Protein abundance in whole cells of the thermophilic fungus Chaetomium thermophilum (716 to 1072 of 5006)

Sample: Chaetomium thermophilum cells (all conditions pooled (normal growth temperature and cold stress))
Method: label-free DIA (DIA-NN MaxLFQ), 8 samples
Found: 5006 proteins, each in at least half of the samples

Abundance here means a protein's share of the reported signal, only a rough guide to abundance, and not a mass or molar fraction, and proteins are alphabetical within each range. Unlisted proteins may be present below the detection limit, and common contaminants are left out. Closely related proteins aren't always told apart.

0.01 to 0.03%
gene	accession	description
CBF5	G0SGK0	H/ACA ribonucleoprotein complex subunit CBF5
CIA1	G0RYD4	Probable cytosolic iron-sulfur protein assembly protein 1
CTHT_0000100	G0RXR3	Proteasome subunit beta
CTHT_0000650	G0RYU9	ATP-dependent RNA helicase
CTHT_0001560	G0RZ35	Putative ubiquitin fusion degradation protein
CTHT_0001660	G0RZ45	Uncharacterized protein
CTHT_0001800	G0RZ59	Uncharacterized protein
CTHT_0001810	G0RZ60	Putative homeostasis protein
CTHT_0001820	G0RZ61	Aminotransferase-like protein
CTHT_0001860	G0RZ65	very-long-chain enoyl-CoA reductase
CTHT_0002200	G0RZ98	Bms1-type G domain-containing protein
CTHT_0002380	G0RZB6	alanine--glyoxylate transaminase
CTHT_0002660	G0RZE3	Protein transport protein SEC31
CTHT_0002710	G0RZE8	Uncharacterized protein
CTHT_0003060	G0RZI3	Aminoglycoside phosphotransferase domain-containing protein
CTHT_0003080	G0RZI5	MGS207 protein
CTHT_0003130	G0RZJ0	Putative pyridoxal phosphate binding protein
CTHT_0003290	G0RZK6	Anaphase-promoting complex subunit 2
CTHT_0003440	G0RZM0	Arp2/3 complex 34 kDa subunit
CTHT_0003510	G0RZM7	TOG domain-containing protein
CTHT_0003780	G0RZQ3	NAD-dependent epimerase/dehydratase domain-containing protein
CTHT_0004280	G0RZU9	Homoserine O-acetyltransferase-like protein
CTHT_0004300	G0RZV1	polynucleotide adenylyltransferase
CTHT_0004610	G0RXX3	Actin-related protein 3
CTHT_0004620	G0RXX4	alcohol dehydrogenase
CTHT_0004740	G0RXY6	ribose-phosphate diphosphokinase
CTHT_0004770	G0RXY9	Pseudouridylate synthase-like protein
CTHT_0004810	G0RXZ2	Putative GTP-binding protein
CTHT_0004910	G0RY01	INO80 complex subunit B-like conserved region domain-containing protein
CTHT_0005020	G0RY12	26S proteasome regulatory subunit-like protein
CTHT_0005210	G0RY31	Putative UPF0587 protein
CTHT_0005300	G0RY39	Vacuolar proton pump subunit B
CTHT_0005350	G0RY44	HECT-type E3 ubiquitin transferase
CTHT_0005930	G0RY98	Mannosyl-oligosaccharide glucosidase
CTHT_0006020	G0RYA7	Selenoprotein O
CTHT_0006060	G0RYB1	Ubiquitin-like domain-containing protein
CTHT_0006170	G0RYC2	RuvB-like helicase
CTHT_0006190	G0RYC4	Putative ubiquitin fusion degradation protein
CTHT_0006230	G0RYC8	1,4-alpha-glucan-branching enzyme
CTHT_0006340	G0RYD9	Sterol 24-C-methyltransferase
CTHT_0006570	G0RYG1	aldehyde dehydrogenase (NAD(+))
CTHT_0006820	G0RYI5	RuvB-like helicase
CTHT_0006930	G0RYJ6	PPM-type phosphatase domain-containing protein
CTHT_0007020	G0RYK5	Uncharacterized protein
CTHT_0007060	G0RYK9	Endodeoxyribonuclease-like protein
CTHT_0007170	G0RYM0	Translation initiation factor eIF2B subunit gamma
CTHT_0007180	G0RYM1	Peroxin 22-like protein
CTHT_0007560	G0RYQ9	Striatin N-terminal domain-containing protein
CTHT_0007880	G0RZW6	Alpha-1,2-galactosyltransferase-like protein
CTHT_0008130	G0RZZ1	Dolichyl-diphosphooligosaccharide--protein glycosyltransferase subunit WBP1
CTHT_0008160	G0RZZ4	Serine-type endopeptidase-like protein
CTHT_0008230	G0S001	VLRF1 domain-containing protein
CTHT_0008410	G0S017	D-xylose 1-dehydrogenase (NADP(+), D-xylono-1,5-lactone-forming)
CTHT_0008640	G0S040	Ribosomal protein/NADH dehydrogenase domain-containing protein
CTHT_0008720	G0S047	K Homology domain-containing protein
CTHT_0008770	G0S052	Uncharacterized protein
CTHT_0008840	G0S059	Putative GTPase activating protein
CTHT_0008860	G0S061	Pentafunctional AROM polypeptide
CTHT_0008870	G0S062	Reverse transcriptase domain-containing protein
CTHT_0009200	G0S092	MMS19 nucleotide excision repair protein
CTHT_0009300	G0S0A2	Vacuolar protein sorting/targeting protein 10
CTHT_0009550	G0S0C7	HMG box domain-containing protein
CTHT_0009680	G0S0E0	PH domain-containing protein
CTHT_0009800	G0S0F1	Putative calcium ion binding protein
CTHT_0009940	G0S0G5	HTH La-type RNA-binding domain-containing protein
CTHT_0010030	G0S0H4	Probable acetate kinase
CTHT_0010140	G0S0I5	RWD domain-containing protein
CTHT_0010210	G0S0J2	6,7-dimethyl-8-ribityllumazine synthase
CTHT_0010260	G0S0J7	Putative proteasome protein
CTHT_0010330	G0S0K4	Putative oxysterol binding protein
CTHT_0010480	G0S0L9	Putative actin binding protein
CTHT_0011060	G0S0S4	DUF427 domain-containing protein
CTHT_0011380	G0S0V5	Tyrosine specific protein phosphatases domain-containing protein
CTHT_0011460	G0S0W3	Glucosamine 6-phosphate N-acetyltransferase
CTHT_0011590	G0S0X6	ARP2/3 complex 20 kDa subunit-like protein
CTHT_0011600	G0S0X7	Ubiquitin carboxyl-terminal hydrolase
CTHT_0012300	G0S145	LYR family protein
CTHT_0012390	G0S154	Acyl-protein thioesterase 1
CTHT_0012610	G0S176	Phosphopantothenate-cysteine ligase-like protein
CTHT_0013120	G0S1C6	Uncharacterized protein
CTHT_0013250	G0S1D9	enoyl-[acyl-carrier-protein] reductase
CTHT_0013270	G0S1E1	E2 ubiquitin-conjugating enzyme
CTHT_0013330	G0S1E7	D-arabinitol dehydrogenase-like protein
CTHT_0013500	G0S1G3	t-SNARE coiled-coil homology domain-containing protein
CTHT_0013550	G0S1G8	Uncharacterized protein
CTHT_0013660	G0S1H9	KOW domain-containing protein
CTHT_0013890	G0S1K1	Proteasome subunit alpha type
CTHT_0014010	G0S1L3	Ribosome quality control complex subunit 2
CTHT_0015900	G0S241	Peptidyl-tRNA hydrolase-like protein
CTHT_0016320	G0S283	26S proteasome regulatory subunit 6B homolog
CTHT_0016360	G0S287	Prefoldin subunit 3
CTHT_0016570	G0S2A7	mitogen-activated protein kinase
CTHT_0016680	G0S2B8	glutaryl-CoA dehydrogenase (ETF)
CTHT_0016890	G0S2D9	Histone chaperone
CTHT_0016940	G0S2E4	Putative NGG1 interacting factor
CTHT_0017120	G0S2G2	Structural maintenance of chromosomes protein 4
CTHT_0017230	G0S2H3	Nucleolar protein 9
CTHT_0017410	G0S2J1	Eukaryotic translation initiation factor 2A
CTHT_0017510	G0S2K1	Succinyl-CoA:3-ketoacid-coenzyme A transferase
CTHT_0017720	G0S2M0	DNA mismatch repair protein
CTHT_0017810	G0S2M9	Methionine aminopeptidase
CTHT_0018130	G0S2Q9	Protein PBDC1 homolog
CTHT_0018170	G0S2R3	26S proteasome regulatory subunit RPN2
CTHT_0018560	G0S2U9	Long-chain-alcohol oxidase
CTHT_0018810	G0S2X2	NAD(P)-binding domain-containing protein
CTHT_0019220	G0S308	Trehalose-6-phosphate synthase
CTHT_0019270	G0S313	Cobalamin-independent methionine synthase MetE C-terminal/archaeal domain-containing protein
CTHT_0019380	G0S322	Fatty acid oxygenase-like protein
CTHT_0020060	G0S384	Large ribosomal subunit protein mL49
CTHT_0020200	G0S396	Putative phenylalanine protein
CTHT_0020730	G0S3E5	Glucoamylase
CTHT_0020780	G0S3F0	Actin-related protein 2/3 complex subunit 3
CTHT_0020910	G0S3G3	Diphosphomevalonate decarboxylase
CTHT_0021170	G0S8B7	L-ornithine N(5)-monooxygenase [NAD(P)H]
CTHT_0021370	G0S3I4	Xaa-Pro aminopeptidase
CTHT_0021450	G0S3J2	Phosphatase-like protein
CTHT_0021560	G0S3K3	Twinfilin
CTHT_0021570	G0S3K4	Isopenicillin N synthase-like Fe(2+) 2OG dioxygenase domain-containing protein
CTHT_0021760	G0S3M2	Peptidyl-prolyl cis-trans isomerase
CTHT_0022230	G0S418	Putative FMN binding protein
CTHT_0022520	G0S4E4	Core Histone H2A/H2B/H3 domain-containing protein
CTHT_0022690	G0S4G1	NADH-cytochrome b5 reductase
CTHT_0023060	G0S4P5	Eukaryotic peptide chain release factor subunit 1-like protein
CTHT_0023350	G0S4S4	non-specific serine/threonine protein kinase
CTHT_0023450	G0S4T4	Calponin-homology (CH) domain-containing protein
CTHT_0023570	G0S500	NAD(+) diphosphatase
CTHT_0024010	G0S542	5-aminolevulinate synthase, mitochondrial
CTHT_0024070	G0S548	SGNH hydrolase-type esterase domain-containing protein
CTHT_0025050	G0S5Q0	Pyruvate dehydrogenase complex protein X component, mitochondrial
CTHT_0025210	G0S5W9	Pre-mRNA-splicing factor CWC22
CTHT_0025390	G0S5Y7	4-nitrophenylphosphatase
CTHT_0025780	G0S678	Centromere-binding protein 1-like protein
CTHT_0026380	G0S6I9	Phosphatase PP2A regulatory subunit A/Splicing factor 3B subunit 1-like HEAT repeat domain-containing protein
CTHT_0026540	G0S6K5	YEATS domain-containing protein
CTHT_0026720	G0S6M3	DNA ligase
CTHT_0026810	G0S6T5	rRNA biogenesis protein RRP5
CTHT_0026940	G0S6U8	Ribosome assembly protein 1
CTHT_0026950	G0S6U9	Translation initiation factor 4B-like protein
CTHT_0026990	G0S6V3	Uncharacterized protein
CTHT_0027390	G0S745	Dehydrogenase-like protein
CTHT_0027580	G0S764	Uracil catabolism protein
CTHT_0027640	G0S770	TBP-associated factor 6
CTHT_0027760	G0S782	Ankyrin-repeat containing protein
CTHT_0027800	G0S786	Porphobilinogen deaminase
CTHT_0027920	G0S7F1	Peptidyl-prolyl cis-trans isomerase
CTHT_0028050	G0S7G4	Inosine triphosphate pyrophosphatase
CTHT_0028190	G0S7H8	aminodeoxychorismate synthase
CTHT_0028400	G0S7J8	Elongation of fatty acids protein
CTHT_0028500	G0S7R0	5'-3' exoribonuclease 1
CTHT_0028610	G0S7S1	6-phosphofructo-2-kinase/fructose-2, 6-bisphosphatase-like protein
CTHT_0028620	G0S7S2	Translocase of outer membrane 40 kDa subunit
CTHT_0028730	G0S7T3	Uncharacterized protein
CTHT_0028820	G0S7U2	Putative nucleotide exchange factor
CTHT_0028920	G0S7V2	Large ribosomal subunit protein mL38
CTHT_0029180	G0S830	Glutathione peroxidase
CTHT_0029220	G0S834	Putative rho-GTPase-activating protein
CTHT_0029340	G0S846	Transcription initiation factor IIF subunit alpha-like protein
CTHT_0029500	G0S862	Acyl-CoA desaturase
CTHT_0029790	G0S8G4	Putative ribosomal protein
CTHT_0029860	G0S8H1	Putative nonsense-mediated protein
CTHT_0030040	G0S8I8	Mitochondrial GTPase 2-like protein
CTHT_0030240	G0S3Q4	3-isopropylmalate dehydratase
CTHT_0030370	G0S3R7	Phosphatidylglycerol/phosphatidylinositol transfer protein
CTHT_0030450	G0S3S3	UDP-N-acetylglucosamine--dolichyl-phosphate N-acetylglucosaminephosphotransferase
CTHT_0030580	G0S3T6	Ribokinase
CTHT_0031290	G0S4K1	Phosphoribosylformylglycinamidine synthase
CTHT_0031420	G0S4L4	Survival factor 1
CTHT_0031680	G0S4N8	Ribose-5-phosphate isomerase
CTHT_0031810	G0S4V5	Peptidase M20 dimerisation domain-containing protein
CTHT_0032200	G0S4Z4	Cation-transporting ATPase-like protein
CTHT_0032370	G0S561	L-lactate dehydrogenase (cytochrome)
CTHT_0032500	G0S574	Uncharacterized protein
CTHT_0032540	G0S578	pyridoxal 5'-phosphate synthase
CTHT_0032630	G0S586	Fatty acid hydroxylase domain-containing protein
CTHT_0032720	G0S595	AAA+ ATPase domain-containing protein
CTHT_0032780	G0S5A1	Squalene monooxygenase
CTHT_0033320	G0S5K9	26S proteasome regulatory subunit RPN1
CTHT_0033550	G0S5T5	Fermentation associated protein
CTHT_0033850	G0S5W4	Major facilitator superfamily (MFS) profile domain-containing protein
CTHT_0034130	G0S645	Adenylyl cyclase-associated protein
CTHT_0034640	G0S6E6	Serine/threonine-protein phosphatase
CTHT_0034860	G0S6G7	Coatomer subunit beta
CTHT_0035110	G0S6P4	RNA polymerase II degradation factor 1
CTHT_0035320	G0S6R4	Putative mitochondrial carnitine protein
CTHT_0035860	G0S721	Uncharacterized protein
CTHT_0036100	G0S799	Peptide hydrolase
CTHT_0036110	G0S7A0	Uncharacterized protein
CTHT_0036260	G0S7B5	Very-long-chain 3-oxoacyl-CoA reductase
CTHT_0036610	G0S7K2	cyclin-dependent kinase
CTHT_0036700	G0S7L0	Calmodulin
CTHT_0036850	G0S7M4	Importin N-terminal domain-containing protein
CTHT_0037010	G0S7P0	WSC domain-containing protein
CTHT_0037330	G0S7X5	Putative dihydroorotate protein
CTHT_0037490	G0S7Y9	Coatomer subunit beta'
CTHT_0037640	G0S804	UDP-glucose 4-epimerase
CTHT_0037650	G0S805	Probable quinone oxidoreductase
CTHT_0037840	G0S876	Vacuolar protein sorting-associated protein 17
CTHT_0037990	G0S891	THO complex subunit 2
CTHT_0038270	G0S8J1	Putative mRNA transport regulator (Mtr10) protein
CTHT_0038510	G0S8L5	Putative transporter protein
CTHT_0038560	G0S8M0	histidinol-phosphate transaminase
CTHT_0038600	G0S8M4	Reticulon-like protein
CTHT_0038690	G0S8N2	Cns1/TTC4 wheel domain-containing protein
CTHT_0038820	G0S3T9	ARF GTPase activator-like protein
CTHT_0038870	G0S3U3	Uncharacterized protein
CTHT_0038920	G0S3U5	Dynein heavy chain, cytoplasmic
CTHT_0039000	G0S3V3	Putative LAS seventeen-binding protein
CTHT_0039070	G0S3W0	Ras-like protein
CTHT_0040360	G0S9Y8	Imidazole glycerol phosphate synthase hisHF
CTHT_0040610	G0SA11	Putative ubiquitin carrier protein
CTHT_0040770	G0SA26	Cytochrome b-c1 complex subunit 6, mitochondrial
CTHT_0040970	G0SA46	NADH dehydrogenase [ubiquinone] flavoprotein 1, mitochondrial
CTHT_0041160	G0SA65	Uncharacterized protein
CTHT_0042380	G0SAI2	Putative universal stress protein
CTHT_0042770	G0SAM1	Altered inheritance of mitochondria protein 21
CTHT_0043510	G0S8V0	DUF2433 domain-containing protein
CTHT_0043700	G0S8W8	Kinetochore protein NDC80
CTHT_0044780	G0S971	Fumarylacetoacetase
CTHT_0045250	G0S9B7	Pre-mRNA splicing factor (Srp1)-like protein
CTHT_0045300	G0S9C1	DNA-directed RNA polymerase subunit
CTHT_0045700	G0S9F5	Nitrilase-like protein
CTHT_0046140	G0S9J8	Putative GTPase activating protein
CTHT_0046200	G0S9K4	Putative GAMM1 protein
CTHT_0047180	G0S9U2	Protein kinase domain-containing protein
CTHT_0048410	G0SB02	Importin N-terminal domain-containing protein
CTHT_0048450	G0SB06	Protein transport protein SEC24
CTHT_0048550	G0SB16	RRM domain-containing protein
CTHT_0048650	G0SB26	Uncharacterized protein
CTHT_0048690	G0SB30	Mannose-1-phosphate guanyltransferase
CTHT_0048730	G0SB34	26S proteasome regulatory subunit rpn9-like protein
CTHT_0048890	G0SB49	Transmembrane protein UsgS
CTHT_0049000	G0SB59	Coatomer subunit alpha
CTHT_0049010	G0SB60	26S proteasome regulatory subunit rpn12-like protein
CTHT_0050570	G0SD26	AP-1 complex subunit mu-1-like protein
CTHT_0050770	G0SD45	Probable alpha/beta-glucosidase agdC
CTHT_0050930	G0SD90	Carboxymuconolactone decarboxylase-like domain-containing protein
CTHT_0050940	G0SD91	Protein phosphatase 2C homolog 2
CTHT_0051000	G0SD97	GCS light chain
CTHT_0051230	G0SDB9	cysteine desulfurase
CTHT_0051540	G0SDE9	INO80 complex subunit 4
CTHT_0051660	G0SDG1	Chitin synthase
CTHT_0051810	G0SDH6	Putative cytochrome b5 protein
CTHT_0052450	G0SDN9	Coatomer subunit epsilon
CTHT_0052700	G0SDR3	Putative GTP-binding protein
CTHT_0053520	G0SDZ2	Phenol 2-monooxygenase-like protein
CTHT_0053960	G0SBL0	Glyoxal oxidase-like protein
CTHT_0054140	G0SBM8	Pre-mRNA-processing factor 39
CTHT_0054210	G0SBN5	Tubulin-specific chaperone A
CTHT_0054470	G0SBR1	26S proteasome regulatory subunit 7 homolog
CTHT_0054640	G0SBS7	proteasome endopeptidase complex
CTHT_0054930	G0SBV5	Putative paired amphipathic helix protein
CTHT_0055400	G0SC01	Hemerythrin-like domain-containing protein
CTHT_0055580	G0SC18	26S proteasome regulatory subunit rpn11-like protein
CTHT_0055600	G0SC20	protein disulfide-isomerase
CTHT_0055850	G0SC42	RRM domain-containing protein
CTHT_0055930	G0SC49	Uncharacterized protein
CTHT_0056450	G0SC98	Mitochondrial import inner membrane translocase subunit TIM44
CTHT_0056680	G0SCC0	Fumarylacetoacetase-like C-terminal domain-containing protein
CTHT_0056870	G0SCD9	Uncharacterized protein
CTHT_0057070	G0SCF9	DNA-directed RNA polymerases I and III subunit RPAC1
CTHT_0057080	G0SCG0	NADH-ubiquinone oxidoreductase 49 kDa subunit-like protein
CTHT_0057190	G0SCG9	Phosphotransferase
CTHT_0057250	G0SCH5	Small ribosomal subunit protein mS29
CTHT_0057300	G0SCI0	DNA mismatch repair protein
CTHT_0057350	G0SCI5	Ribosome recycling factor domain-containing protein
CTHT_0057460	G0SCJ5	Prohibitin
CTHT_0057670	G0SCL6	Amine oxidase domain-containing protein
CTHT_0057710	G0SCM0	aromatic-amino-acid transaminase
CTHT_0057730	G0SCM2	DNA topoisomerase I
CTHT_0058070	G0SCQ6	Putative heat shock protein
CTHT_0058510	G0SCV5	Bromo domain-containing protein
CTHT_0058670	G0SCX1	Myosin-1
CTHT_0058780	G0SCY1	nitric oxide dioxygenase
CTHT_0059090	G0SD63	Tyrosine--tRNA ligase
CTHT_0059240	G0SD78	thioredoxin-disulfide reductase (NADPH)
CTHT_0059340	G0SEQ6	Adenylyl-sulfate kinase
CTHT_0059400	G0SER2	Putative actin binding protein
CTHT_0059700	G0SEU1	Putative chitin synthase regulatory factor
CTHT_0059740	G0SEU5	Mitochondrial exoribonuclease II-like protein
CTHT_0059780	G0SEU9	Proteasome subunit beta
CTHT_0060020	G0SEX3	Chromosome disjunction protein 3
CTHT_0060070	G0SEX8	Uncharacterized protein
CTHT_0060110	G0SEY2	Inosine/uridine-preferring nucleoside hydrolase domain-containing protein
CTHT_0060210	G0SEZ2	Large ribosomal subunit protein mL54
CTHT_0060350	G0SF05	NADH-cytochrome b5 reductase
CTHT_0060370	G0SF07	RNA polymerase II subunit A C-terminal domain phosphatase SSU72
CTHT_0060860	G0SF55	Putative transcription elongation factor
CTHT_0061030	G0SF72	Deoxyuridine 5'-triphosphate nucleotidohydrolase
CTHT_0061050	G0SF74	Putative pab1-binding protein
CTHT_0061210	G0SF90	ubiquitinyl hydrolase 1
CTHT_0061350	G0SFA4	Dihydroxyacetone kinase-like protein
CTHT_0061360	G0SFA5	3-hydroxyisobutyryl-CoA hydrolase
CTHT_0061600	G0SFC9	Small ribosomal subunit protein mS41
CTHT_0061760	G0SFE5	Tryptophan--tRNA ligase, cytoplasmic
CTHT_0061790	G0SFE8	Monothiol glutaredoxin-5, mitochondrial
CTHT_0061850	G0SFF4	Importin N-terminal domain-containing protein
CTHT_0062240	G0SE32	C-8 sterol isomerase
CTHT_0062440	G0SE51	Amidophosphoribosyltransferase
CTHT_0062560	G0SE61	Hydrolase-like protein
CTHT_0062780	G0SE79	Aconitate hydratase, mitochondrial
CTHT_0062880	G0SE88	Mitochondrial import receptor subunit-like protein
CTHT_0063260	G0SEC5	Carboxypeptidase
CTHT_0063400	G0SED9	dihydroorotase
CTHT_0063460	G0SEE5	H/ACA ribonucleoprotein complex subunit 2
CTHT_0063490	G0SEE8	N-acetyltransferase domain-containing protein
CTHT_0063540	G0SEF3	Cytochrome b-c1 complex subunit 7
CTHT_0063670	G0SEG5	Coenzyme A synthetase-like protein
CTHT_0063690	G0SEG7	C2H2-type domain-containing protein
CTHT_0063700	G0SEG8	Uncharacterized protein
CTHT_0063880	G0SEI6	Mitogen-activated protein kinase
CTHT_0063920	G0SEJ0	Proteasome alpha-type subunits domain-containing protein
CTHT_0064110	G0SEK9	Proteasome subunit alpha type
CTHT_0064250	G0SEM2	cysteine--tRNA ligase
CTHT_0064520	G0SEP8	D-isomer specific 2-hydroxyacid dehydrogenase NAD-binding domain-containing protein
CTHT_0064990	G0SG45	Fe2OG dioxygenase domain-containing protein
CTHT_0065300	G0SG74	Aminopeptidase-like protein
CTHT_0065560	G0SG98	Translation initiation factor
CTHT_0066280	G0SGG8	Presequence protease, mitochondrial
CTHT_0066340	G0SGH4	Transcription initiation factor TFIIE (Alpha subunit)-like protein
CTHT_0066530	G0SGJ3	Arginine biosynthesis bifunctional protein ArgJ, mitochondrial
CTHT_0066870	G0SGM5	Putative 37S ribosomal protein
CTHT_0067030	G0SGN9	Transcription initiation factor TFIID subunit 2
CTHT_0067090	G0SGP5	Uncharacterized protein
CTHT_0067480	G0SGT3	trimethyllysine dioxygenase
CTHT_0068820	G0SH60	26S proteasome regulatory subunit 4 homolog
CTHT_0069060	G0SH82	Phosphoribosylglycinamide formyltransferase
CTHT_0069780	G0SHE9	Pyrroline-5-carboxylate reductase
CTHT_0069840	G0SHF5	D-2-hydroxyglutarate dehydrogenase, mitochondrial
CTHT_0070110	G0SHI2	S-formylglutathione hydrolase
CTHT_0070160	G0SHI7	J domain-containing protein
CTHT_0070190	G0SHJ0	1-acyl-sn-glycerol-3-phosphate acyltransferase
CTHT_0070330	G0SHK4	Exportin-T
CTHT_0070390	G0SHK8	beta-glucosidase
CTHT_0070730	G0SFG5	VPS9 domain-containing protein
CTHT_0070860	G0SFH6	Multifunctional tryptophan biosynthesis protein
CTHT_0071040	G0SFJ3	Nudix hydrolase domain-containing protein
CTHT_0072360	G0SFW3	Putative UPF0619 GPI-anchored membrane protein
CTHT_0072540	G0SFY0	Pre-mRNA-processing factor 19
CTHT_0072590	G0SFY5	FAD-binding domain-containing protein
CTHT_0073130	G0SHR8	Putative thioredoxin protein
CTHT_0073750	G0SHX9	Uncharacterized protein
CTHT_0074160	G0SI17	peptide-methionine (S)-S-oxide reductase
CTHT_0074540	G0SI53	Small nuclear ribonucleoprotein G
CTHT_0074550	G0SI54	Nineteen complex-related protein 2-domain-containing protein
CTHT_m000310	G1DJA1	Cytochrome c oxidase subunit 2
CTHT_m000430	G1DJA5	Cytochrome c oxidase subunit 1
EFM4	G0S6J0	Protein-lysine N-methyltransferase EFM4
GLE2	G0SEA3	mRNA export factor GLE2
LIA1	G0S556	Deoxyhypusine hydroxylase
NOC1	G0SEQ5	Ribosome biogenesis protein NOC1
NUP159	G0SBS8	Nucleoporin NUP159
NUP49	G0S4X2	Nucleoporin NUP49
NUP85	G0SDQ4	Nucleoporin NUP85
POM152	G0SB44	Nucleoporin POM152
RAD50	G0SHW7	DNA repair protein RAD50
SEC13	G0SA60	Protein transport protein SEC13
SKN7	G0SB31	Transcription factor SKN7